KNG1, Kininogen 1 in Gallus gallus [A0A1L1RNR4]

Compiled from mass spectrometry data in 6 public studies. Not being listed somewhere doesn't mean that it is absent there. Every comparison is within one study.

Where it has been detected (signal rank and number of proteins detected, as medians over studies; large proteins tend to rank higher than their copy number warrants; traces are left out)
- blood plasma [no. 31 of 410 (2 studies, 29 to 33)]
- egg yolk [no. 37 of 58 (1 study)]
- liver [no. 1200 of 5300 (1 study)]
- bursa of Fabricius (Gallus gallus with Reticuloendotheliosis virus) [no. 3800 of 5600 (1 study)]
- brain [no. 4100 of 6300 (1 study)]